DIG1 Down-regulator of invasive growth 1, Saccharomyces cerevisiae

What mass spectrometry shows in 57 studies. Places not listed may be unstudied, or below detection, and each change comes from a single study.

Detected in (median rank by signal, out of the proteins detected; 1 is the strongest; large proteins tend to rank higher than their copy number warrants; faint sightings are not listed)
• cultured cells; no. 1600 of 3500 (46 studies, middle half 1200 to 2100)
• colonies; no. 1600 of 2500 (1 study)

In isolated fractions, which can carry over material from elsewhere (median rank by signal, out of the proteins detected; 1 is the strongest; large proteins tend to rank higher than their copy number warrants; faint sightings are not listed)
• cultured cells, chromatin; no. 970 of 4300 (2 studies, 900 to 1000)

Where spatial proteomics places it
• nucleus; yeast cells

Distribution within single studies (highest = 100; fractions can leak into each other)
• fractions of cultured cells: crude membranes 100, whole 92, ER membranes, Rtn1 immunoisolation 62, carbonate-washed membranes 33
• fractions of cultured cells: 30 kDa filter retentate 100, 50 kDa filter retentate 42, 100 kDa filter retentate 20
• fractions of cultured cells: 78,000 g pellet 100, 24,000 g pellet 68, 1,000 g pellet 58, 12,000 g pellet 49, down to 6,000 g pellet 45

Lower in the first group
• chromatin fraction of alpha-factor G1-arrested Saccharomyces cerevisiae cells | Zeocin vs untreated, in wild-type cells | 2.2-fold (n=3)
• Saccharomyces cerevisiae cells | ethanol vs glucose as carbon source, wild type | 1.9-fold (n=4)
• whole cells of Saccharomyces cerevisiae strain BY4741 | oleate vs glucose as carbon source | 2.2-fold (n=4)

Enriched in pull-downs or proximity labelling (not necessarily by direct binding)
• anti-HA pull-downs from Saccharomyces cerevisiae cell lysates | HA-PUB1 WT pull-down vs background control pull-down | 5.1-fold (n=5)
• anti-HA pull-downs from Saccharomyces cerevisiae cell lysates | HA-PUB1 mutant N pull-down vs background control pull-down | 2.2-fold (n=5)
• anti-GFP pull-downs from Saccharomyces cerevisiae cells expressing GFP or GFP-Sgt1 | GFP-Sgt1 pull-down vs GFP alone, at 30 °C | 2.2-fold (n=4)

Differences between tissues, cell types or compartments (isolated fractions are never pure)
• Saccharomyces cerevisiae cells expressing Rtn1 bait grown in SCD complete medium | Rtn1-isolated ER membranes vs whole cell lysate | 2.2-fold lower (n=3)

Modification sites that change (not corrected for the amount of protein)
• S126 phosphorylation (Q03063): W303 Saccharomyces cerevisiae cells synchronized in G1 with alpha factor and released | nocodazole mitotic arrest (90 min) vs early S-phase (30 min) after release from G1 | 2.3-fold higher (n=3)
• S126 phosphorylation (Q03063): Saccharomyces cerevisiae cells grown in SD medium | heat shock vs exponential growth, both untreated | quantified only in exponential untreated (n=3)
• S142 phosphorylation (Q03063): Saccharomyces cerevisiae cells grown in synthetic dextrose complete medium | rim15 deletion vs wild type, both treated with rapamycin for 1 h | 3-fold higher (n=3)
• S142 phosphorylation (Q03063): Saccharomyces cerevisiae wild-type cells grown in synthetic dextrose complete medium | nitrogen starvation vs exponential growth, wild type | 1.5-fold higher (n=6)
• S142 phosphorylation (Q03063): Saccharomyces cerevisiae BY4741 cells | starvation vs exponential growth | quantified only in Exponential (n=2)
• S15 phosphorylation (Q03063): W303 Saccharomyces cerevisiae cells synchronized in G1 with alpha factor and released | nocodazole mitotic arrest (90 min) vs early S-phase (30 min) after release from G1 | 4.6-fold higher (n=3)
• S15 phosphorylation (Q03063): Saccharomyces cerevisiae wild-type cells grown in synthetic dextrose complete medium | nitrogen starvation vs exponential growth, wild type | 2.1-fold lower (n=6)
• S168 phosphorylation (Q03063): Saccharomyces cerevisiae cells grown in synthetic dextrose complete medium | rapamycin for 1 h vs untreated, in npr1 deletion cells | 1.6-fold higher (n=3)
• S269 phosphorylation (Q03063): W303 Saccharomyces cerevisiae cells synchronized in G1 with alpha factor and released | nocodazole mitotic arrest (90 min) vs early S-phase (30 min) after release from G1 | 1.5-fold higher (n=3)
• S269 phosphorylation (Q03063): Saccharomyces cerevisiae BY4741 cells | starvation vs exponential growth | 4.2-fold lower (n=2)
• S272 phosphorylation (Q03063): Saccharomyces cerevisiae cells grown in SD medium | 8 days of starvation vs exponential growth, both untreated | quantified only in exponential untreated (n=3)
• S272 phosphorylation (Q03063): Saccharomyces cerevisiae cells grown in SD medium | heat shock vs exponential growth, both untreated | 1.7-fold lower (n=3)
• S272 phosphorylation (Q03063): Saccharomyces cerevisiae BY4741 cells | starvation vs exponential growth | 8.4-fold lower (n=2)
• S279 phosphorylation (Q03063): Saccharomyces cerevisiae BY4741 cells | starvation vs exponential growth | 4.9-fold lower (n=2)
• S286 phosphorylation (Q03063): Saccharomyces cerevisiae wild-type cells grown in synthetic dextrose complete medium | nitrogen starvation vs exponential growth, wild type | 1.5-fold higher (n=6)
• S294 phosphorylation (Q03063): Saccharomyces cerevisiae BY4741 cells | starvation vs exponential growth | 2.2-fold higher (n=2)
• S30 phosphorylation (Q03063): Saccharomyces cerevisiae wild-type cells grown in synthetic dextrose complete medium | nitrogen starvation vs exponential growth, wild type | 1.8-fold lower (n=6)
• S345 phosphorylation (Q03063): Saccharomyces cerevisiae wild-type cells grown in synthetic dextrose complete medium | nitrogen starvation vs exponential growth, wild type | 2-fold lower (n=6)
• S395 phosphorylation (Q03063): Saccharomyces cerevisiae cells grown in SD medium | heat shock vs exponential growth, both untreated | quantified only in exponential untreated (n=3)
• S395 phosphorylation (Q03063): Saccharomyces cerevisiae BY4741 cells | starvation vs exponential growth | 3.5-fold lower (n=2)
• S50 phosphorylation (Q03063): Saccharomyces cerevisiae BY4741 cells | starvation vs exponential growth | 5.3-fold higher (n=2)
• S66 phosphorylation (Q03063): Saccharomyces cerevisiae BY4741 cells | starvation vs exponential growth | 13-fold higher (n=2)
• T344 phosphorylation (Q03063): Saccharomyces cerevisiae wild-type cells grown in synthetic dextrose complete medium | nitrogen starvation vs exponential growth, wild type | 1.7-fold lower (n=6)